== Homo sapiens Transport and Golgi organization protein 6 homolog (TANGO6) [Q9C0B7] ==

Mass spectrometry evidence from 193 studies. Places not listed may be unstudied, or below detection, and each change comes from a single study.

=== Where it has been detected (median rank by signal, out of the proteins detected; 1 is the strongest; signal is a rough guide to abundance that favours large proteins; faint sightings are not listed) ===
cultured breast cell line: rank 770 of 6900 (1 study)
LPS141 cells: rank 1400 of 6600 (1 study)
Capan-2 cells: rank 1700 of 4900 (1 study)
HPAF-II cells: rank 1800 of 4900 (1 study)
HL-60 cells: rank 2000 of 4800 (2 studies, 1800 to 2200)
THP-1 macrophages (Homo sapiens with Vaccinia virus): rank 2600 of 7200 (1 study)
AML cells: rank 2400 of 5700 (1 study)
MIA PaCa-2 cells: rank 2700 of 6800 (5 studies, 2200 to 4300)
OCI-Ly1 cells: rank 3000 of 7900 (1 study)
MEL202 R625G-DEG cells: rank 3100 of 7900 (1 study)
kidney tubular epithelial cells: rank 3400 of 9200 (1 study)
ovarian clear cell carcinoma cells: rank 2800 of 6100 (1 study)
1321N1 cells: rank 3800 of 11000 (1 study)
MAST109 cells: rank 3400 of 8700 (1 study)
fibroblasts (Homo sapiens with Murine respirovirus): rank 3200 of 7300 (1 study)
N/TERT keratinocytes: rank 2600 of 4700 (1 study)
fibroblasts: rank 3300 of 7300 (1 study)
cholangiocytes: rank 3300 of 7500 (1 study)
K029A cells: rank 3200 of 6600 (1 study)
soleus muscle: rank 3000 of 5800 (1 study)
Mast97 cells: rank 3700 of 8700 (1 study)
melanoma cells: rank 3400 of 7400 (1 study)
LM2 cells: rank 3400 of 7400 (1 study)
U937 cells: rank 2600 of 4400 (1 study)
THP-1 cells: rank 3200 of 6100 (2 studies, 2300 to 4100)
embryoid bodies: rank 4100 of 9500 (1 study)
osteoblasts: rank 3600 of 7100 (1 study)
HFFF-TERT fibroblasts (Homo sapiens with Human betaherpesvirus 5): rank 3400 of 6200 (1 study)
glioma stem cells: rank 4100 of 8500 (2 studies, 3300 to 4800)
U2OS cells: rank 4000 of 8300 (4 studies, 3700 to 6000)
DU145 cells: rank 3400 of 6000 (1 study)
A375 cells: rank 4000 of 8000 (4 studies, 190 to 4500)
HMy2.C1R cells: rank 3900 of 7700 (1 study)
iPSC-derived macrophages: rank 4300 of 9100 (1 study)
GP2d cells: rank 3700 of 6700 (1 study)
1BR3-hTERT cells: rank 3900 of 7400 (1 study)
D283 Med cells: rank 4400 of 9600 (1 study)
HFFF2 cells (Homo sapiens with Human betaherpesvirus 5): rank 3700 of 6800 (1 study)
dermal fibroblasts: rank 3800 of 7100 (2 studies, 2700 to 5000)
bone marrow mesenchymal stem cells: rank 3900 of 7100 (1 study)
Huh7 cells: rank 4600 of 9800 (3 studies, 4400 to 6000)
foreskin fibroblasts: rank 4400 of 9000 (1 study)
KCNR cells: rank 4300 of 8700 (1 study)
umbilical vein endothelial cells: rank 3800 of 6500 (1 study)
RC-K8 cells: rank 4100 of 7800 (1 study)
MDA-MB-231 cells: rank 4100 of 7700 (5 studies, 2700 to 6300)
Flp-In 293 cells: rank 4100 of 7700 (1 study)
RKO cells: rank 4000 of 7100 (4 studies, 3700 to 4900)
HFFF2 cells: rank 3900 of 6700 (1 study)
A549 cells (Homo sapiens with Influenza A virus): rank 4500 of 8800 (2 studies, 3500 to 5500)
SW620 cells: rank 4100 of 7200 (2 studies, 3800 to 4400)
SW480 cells: rank 4300 of 7900 (1 study)
K562 cells: rank 4000 of 6900 (9 studies, middle half 3500 to 4600)
MRC-5 cells (Homo sapiens with Simian adenovirus Y25 with Severe acute respiratory syndrome coronavirus 2): rank 3800 of 5900 (1 study)
MRC-5 cells: rank 3800 of 5900 (1 study)
blastocyst: rank 3700 of 5800 (1 study)
NALM-6 cells: rank 4500 of 8100 (1 study)
glioblastoma cells: rank 4600 of 8700 (2 studies, 4100 to 5200)
fibroblasts (Homo sapiens with human cytomegalovirus): rank 4000 of 6600 (1 study)
U-87 MG cells: rank 4300 of 7400 (1 study)
induced neurons: rank 4500 of 8100 (2 studies, 3400 to 5600)
TIG-3 cells: rank 4100 of 6700 (1 study)
Huh7 cells (Homo sapiens with Severe acute respiratory syndrome coronavirus 2): rank 4400 of 7600 (1 study)
NCI-H2030 cells: rank 4500 of 7900 (1 study)
Ramos cells: rank 4200 of 6800 (1 study)
HAP1 cells: rank 4400 of 7600 (3 studies, 4300 to 4900)
HEK293T cells: rank 4400 of 7500 (12 studies, middle half 3600 to 5000)
hTERT RPE-1 cells: rank 4500 of 7800 (2 studies, 3100 to 5900)
HEK293 Flp-In cells: rank 4700 of 8400 (1 study)
A375R cells: rank 3900 of 5600 (1 study)
osteosarcoma cells: rank 4300 of 7100 (1 study)
LS180 cells: rank 5400 of 11000 (1 study)
HEK293 cells: rank 4700 of 8200 (13 studies, middle half 3800 to 5300)
colorectal cancer organoids: rank 4100 of 6200 (1 study)
mesangial cells: rank 4300 of 6800 (1 study)
giant cell tumor of bone cells: rank 4400 of 7000 (1 study)
A431 cells: rank 4600 of 7900 (1 study)
SNU-C5 cells (Homo sapiens with Escherichia coli): rank 5000 of 9100 (1 study)
HFFF-TERT fibroblasts (Homo sapiens with Vaccinia virus): rank 4300 of 6900 (2 studies, 3400 to 5300)
trophectoderm-like cells: rank 4800 of 8600 (1 study)
OV81.2 cells: rank 4400 of 7200 (1 study)
A549 cells: rank 4700 of 8100 (7 studies, 3000 to 5100)
JJN-3 cells: rank 4800 of 8400 (1 study)
HFFF-TERT fibroblasts: rank 4400 of 6900 (2 studies, 3400 to 5300)
HT-1080 cells: rank 4900 of 8500 (2 studies)
renal proximal tubular epithelial cells (Homo sapiens with BK polyomavirus): rank 4600 of 7500 (1 study)
induced pluripotent stem cells: rank 4700 of 8000 (5 studies, 4100 to 5500)
lymphoma cell lines: rank 5100 of 9100 (1 study)
NCI-H1975 cells: rank 4700 of 7900 (1 study)
SNU-C5 cells: rank 4800 of 8000 (1 study)
cultured cancer cells: rank 4900 of 8300 (1 study)
NB1 cells: rank 4900 of 8300 (2 studies, 4000 to 5700)
cancer cell lines: rank 4400 of 6600 (1 study)
PC-3 cells: rank 4700 of 7600 (3 studies, 4300 to 4900)
H460 cells: rank 4300 of 6500 (1 study)
LNCaP cells: rank 5100 of 8800 (1 study)
renal proximal tubular epithelial cells: rank 4700 of 7500 (1 study)
SKOV3-IP1 cells: rank 4300 of 6300 (1 study)
neural stem cells: rank 5000 of 8400 (2 studies, 4300 to 5700)
A-498 cells: rank 4700 of 7400 (1 study)
SH-SY5Y cells: rank 5300 of 9400 (5 studies, 4100 to 6100)
HMC3 cells: rank 4900 of 8200 (1 study)
SK-MEL-2 cells: rank 4900 of 8000 (1 study)
NCI-H929 cells: rank 5100 of 8500 (1 study)
Jurkat cells: rank 4800 of 7700 (3 studies, 2200 to 5200)
SK-MEL-147 cells: rank 4900 of 8000 (1 study)
embryonic stem cells: rank 5300 of 9300 (2 studies, 4300 to 6300)
SUM159PT cells: rank 4600 of 6800 (2 studies, 4400 to 4700)
mesenchymal stem cells: rank 4800 of 7500 (1 study)
iPSC-derived midbrain progenitor cells: rank 4600 of 6700 (1 study)
MCF10A cells: rank 4800 of 7400 (3 studies, 2200 to 6200)
MCF7 cells: rank 5100 of 8300 (1 study)
PSN1 cells: rank 5400 of 8900 (1 study)
BLM cells: rank 5000 of 7700 (1 study)
ARPE-19 cells: rank 5200 of 8300 (1 study)
iPSC-derived neurons: rank 5200 of 8100 (3 studies, 4200 to 5400)
OPM-2 cells: rank 5200 of 8100 (1 study)
GSC456 glioblastoma stem cells: rank 4800 of 7000 (1 study)
A2780 cells: rank 5000 of 7300 (1 study)
BT-549 cells: rank 5000 of 7500 (1 study)
urothelial cells: rank 5100 of 7500 (1 study)
urothelial cells (Homo sapiens with BK polyomavirus): rank 5100 of 7500 (1 study)
HCT116 cells: rank 5500 of 8800 (4 studies, 4500 to 5700)
293T cells (Homo sapiens with Severe acute respiratory syndrome coronavirus 2): rank 5100 of 7600 (1 study)
293T cells: rank 5100 of 7600 (1 study)
MM.1S cells: rank 5400 of 8300 (1 study)
GAMG cells: rank 5100 of 7400 (1 study)
HaCaT cells: rank 5500 of 8400 (3 studies, 4600 to 5900)
T-REx-293 cells: rank 5600 of 8900 (1 study)
HepG2 cells: rank 5600 of 8500 (3 studies, 2000 to 6100)
LP-1 cells: rank 5400 of 8100 (1 study)
PANC-1 cells: rank 5600 of 8400 (1 study)
iPSC-derived neural cells: rank 5600 of 8300 (1 study)
MDA-MB-468 cells: rank 6400 of 11000 (1 study)
SK-MEL-28 cells: rank 6500 of 11000 (1 study)
iPSC-derived cardiomyocytes: rank 7000 of 11000 (1 study)

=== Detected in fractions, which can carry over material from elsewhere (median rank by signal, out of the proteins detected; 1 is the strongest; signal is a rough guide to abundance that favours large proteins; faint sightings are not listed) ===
naive pluripotent stem cells, chromatin: rank 1500 of 5600 (1 study)

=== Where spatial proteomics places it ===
cytosol (UniProt gives membrane): NCI-H2009 cells, NCI-H727 cells, HEK293 cells, SGBS adipocytes, SGBS preadipocytes
cytosol, including cytoskeleton (UniProt gives membrane): HCC827 cells, MCF7 cells, NCI-H322 cells, U251 cells

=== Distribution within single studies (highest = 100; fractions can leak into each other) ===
CAL-51 cells 100, MDA-MB-157 cells 96, BT-20 cells 91, HCC38 cells 91, down to MCF7 cells 55
HEK293T cells 100, RPE1 cells 68, U2OS cells 58, HCT116 cells 43
MIA PaCa-2 cells 100, Panc 10.05 cells 39, AsPC-1 cells 22, SW1990 cells 11, down to PANC-1 cells 6

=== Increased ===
22Rv1 prostate cancer cells vs benign RWPE-1 cells, both in MEM [human 22Rv1 prostate cancer cells vs human RWPE-1 benign prostate epithelial cells]: quantified only in 22Rv1 (n=3)
EBV infection (2 days) vs uninfected [primary B cells isolated from human peripheral blood and cultured]: 1.5x (n=3)
SARS-CoV-2 infection (24 h) vs mock [human Calu-3 cells]: 1.4x (n=3)
gefitinib-resistant HCC827/GR vs parental HCC827 [human HCC827 lung adenocarcinoma cells]: 1.6x (n=3)
passage 0 vs day 17 of differentiation [human induced pluripotent stem cells differentiated into keratinocytes in culture]: 2x (n=5)
LNCaP prostate cancer cells vs benign RWPE-1 cells, both in MEM [human LNCaP prostate cancer cells vs human RWPE-1 benign prostate epithelial cells]: quantified only in LNCaP (n=3)
PC3 prostate cancer cells vs benign RWPE-1 cells, both in MEM [human PC3 prostate cancer cells vs human RWPE-1 benign prostate epithelial cells]: quantified only in PC3 (n=3)
day 18 vs day 0 of neuronal induction, 3D culture [human ReNcell neural stem cells differentiated into neurons]: 1.5x (n=2)
48 h after enzymatic dissociation vs undissociated monolayer [human induced pluripotent stem cell-derived retinal pigment epithelium monolayers]: 1.7x (n=3)
SW620 vs SW480 cells [human SW620 colorectal adenocarcinoma cells vs human SW480 colorectal adenocarcinoma cells]: 1.4x (n=3)

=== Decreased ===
dBET6-resistant vs parental [human A1847 ovarian cancer cells]: 2x (n=4)
thalidomide-degrader-resistant vs parental [human A1847 ovarian cancer cells]: 1.6x (n=4)
embryoid body differentiation vs undifferentiated stem cells [embryoid bodies differentiated from human HS980 embryonic stem cells vs human HS980 embryonic stem cells]: 1.4x (n=3)
polychromatophilic stage vs late basophilic stage [FACS-sorted erythroid cells from in vitro differentiation of human CD34+ hematopoietic stem and progenitor cells]: 1.6x (n=4)
5 µM FRB44 vs untreated [patient-derived GNS166 glioma stem cells cultured as adherent neural stem cell cultures]: 1.6x (n=4)
5 µM FRB56 vs untreated [patient-derived GNS166 glioma stem cells cultured as adherent neural stem cell cultures]: 1.5x (n=4)
hypoxia (1% O2, 1 week) vs normoxia (21% O2) [human HEK293 wild-type cells]: 2.5x (n=3)
chronic heat stress 39 °C for 1 day vs 37 °C, Hsp90α knockout [human HEK293T cells]: 1.6x (n=3)
chronic heat stress 39 °C for 4 days vs 37 °C, Hsp90α knockout [human HEK293T cells]: 1.6x (n=3)
chronic heat stress 39 °C for 1 day vs 37 °C, Hsp90β knockout [human HEK293T cells]: 1.7x (n=3)
Torin2 (24 h) vs DMSO [human HMC3 microglial cells]: 2x (n=3)
PHD2 and GSTP1 double knockout vs control [human HT29 colorectal cancer cells]: 1.6x (n=3)
DMAG-17 (3 days) vs untreated [proliferative early-passage human IMR90 lung fibroblasts]: 1.9x (n=3)
day 1 vs day 0 of neuronal differentiation [H9 human embryonic stem cells differentiating into induced neurons by NGN2 induction]: 1.4x (n=2)
day 2 vs day 0 of neuronal differentiation [H9 human embryonic stem cells differentiating into induced neurons by NGN2 induction]: 1.5x (n=2)
day 4 vs day 0 of neuronal differentiation [H9 human embryonic stem cells differentiating into induced neurons by NGN2 induction]: 1.8x (n=2)
day 6 vs day 0 of neuronal differentiation [H9 human embryonic stem cells differentiating into induced neurons by NGN2 induction]: 1.8x (n=2); this study has 3 more such comparisons
day 17 of differentiation vs day 0 [human induced pluripotent stem cells differentiated into keratinocytes in culture]: 2.5x (n=5)
day 7 of neuronal differentiation vs undifferentiated iPSCs [human KOLF2.1J iPSCs differentiated into neurons in culture]: 1.7x (n=5)
day 28 of neuronal differentiation vs undifferentiated iPSCs [human KOLF2.1J iPSCs differentiated into neurons in culture]: 1.9x (n=5)
day 5 vs day 3 of doxycycline-induced NGN3 differentiation [human NGN3-inducible iPSC-derived neurons (NGN3m line) differentiated in culture]: quantified only in Day 3 (n=3)
day 7 of differentiation vs day 0 iPSCs [human Ff-I01 iPSCs differentiated into hepatocyte-like cells in 2D culture]: 4x (n=3)
day 9 of differentiation vs day 0 iPSCs [human Ff-I01 iPSCs differentiated into hepatocyte-like cells in 2D culture]: 2.3x (n=3)
day 11 of differentiation vs day 0 iPSCs [human Ff-I01 iPSCs differentiated into hepatocyte-like cells in 2D culture]: 3.2x (n=3)
day 13 of differentiation vs day 0 iPSCs [human Ff-I01 iPSCs differentiated into hepatocyte-like cells in 2D culture]: 3.8x (n=3); this study has 2 more such comparisons
LIN28A overexpression vs empty vector [human K562 cells stably transduced with a lentiviral vector]: 1.5x (n=3)
compound T (48 h) vs DMSO [human LNCaP cells]: 1.7x (n=3)
JPH203 vs untreated [human MIA PaCa-2 pancreatic cancer cells]: 1.3x (n=3)
E14 (1 µM, 18 h) vs DMSO [human MM.1S multiple myeloma cells]: 1.5x (n=4)
RMC-7977 (168 h) vs DMSO [human PANC-1 pancreatic cancer cells]: 1.7x (n=3)
500 nM brequinar (7 days) vs DMSO [human PaTu-8902 pancreatic cancer cells]: 1.5x (n=3)
5 uM brequinar (24 h) vs DMSO [human PaTu-8988T pancreatic cancer cells]: 1.4x (n=3)
compound T (48 h) vs DMSO [human PC3 cells]: 1.5x (n=3)
day 3 vs day 0 of neuronal induction, 2D culture [human ReNcell neural stem cells differentiated into neurons]: 1.4x (n=2)
10 µM TBBPA vs DMSO (8 days) [in vitro differentiated human SGBS adipocytes]: 1.7x (n=4)

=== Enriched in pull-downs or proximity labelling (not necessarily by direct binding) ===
RAF1 catalytic domain-TurboID vs GFP-TurboID, both in full medium [streptavidin pull-downs of biotinylated proteins from human cells with doxycycline-inducible TurboID fusions]: 2.3x (n=3)
RAF1 catalytic domain-TurboID vs GFP-TurboID, both serum starved for 20 h [streptavidin pull-downs of biotinylated proteins from human cells with doxycycline-inducible TurboID fusions]: 3x (n=3)
RAF1 catalytic domain-TurboID vs GFP-TurboID, both amino acid starved for 30 min [streptavidin pull-downs of biotinylated proteins from human cells with doxycycline-inducible TurboID fusions]: 2.1x (n=3)
RPAP3 BioID vs EGFP BioID, with FBS [streptavidin pull-downs of BioID-labelled proteins from human Flp-In T-REx 293 cells]: 5x (n=3)
RPAP3 BioID vs EGFP BioID, starvation [streptavidin pull-downs of BioID-labelled proteins from human Flp-In T-REx 293 cells]: 3x (n=3)
wild-type GCase pull-down vs empty vector control [anti-FLAG pull-downs from human Flp-In T-REx HEK293 cells inducibly expressing V5-FLAG-tagged GCase or empty vector]: 7x (n=2)
E326K GCase pull-down vs empty vector control [anti-FLAG pull-downs from human Flp-In T-REx HEK293 cells inducibly expressing V5-FLAG-tagged GCase or empty vector]: 7.1x (n=2)
L444P GCase pull-down vs empty vector control [anti-FLAG pull-downs from human Flp-In T-REx HEK293 cells inducibly expressing V5-FLAG-tagged GCase or empty vector]: 6.7x (n=2)
BirA*-LSD1 pull-down vs BirA*-NLS [streptavidin pull-downs from human HEK293T cells transiently expressing BirA* fusion proteins]: 3.9x (n=3)
HDAC1-BirA* pull-down vs BirA*-NLS [streptavidin pull-downs from human HEK293T cells transiently expressing BirA* fusion proteins]: 6.1x (n=3)
BirA*-CoREST1 pull-down vs BirA*-NLS [streptavidin pull-downs from human HEK293T cells transiently expressing BirA* fusion proteins]: 5.3x (n=3)
BirA*-PHF21A pull-down vs BirA*-NLS [streptavidin pull-downs from human HEK293T cells transiently expressing BirA* fusion proteins]: 3x (n=3)
PSMC2-BirA* pull-down vs BirA* alone [streptavidin pull-downs from human HEK293T (Flp-In T-REx 293) cells with tetracycline-induced expression of the biotin ligase BirA*, grown with biotin]: 3.8x (n=4)
FLAG-USP19 pull-down vs FLAG-MXRA8 pull-down [anti-FLAG pull-downs from human HEK293T cells]: 3.2x (n=4)

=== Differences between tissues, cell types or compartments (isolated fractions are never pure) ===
nucleus vs cytosol, resting cells [Homo sapiens CD4+ T cells]: 3.6x lower (n=3)
membrane/organelle fraction vs cytosol, resting cells [Homo sapiens CD4+ T cells]: 2.9x lower (n=3)
nuclear vs cytoplasmic fraction, mock-infected [Homo sapiens foreskin fibroblasts]: 5x higher (n=3)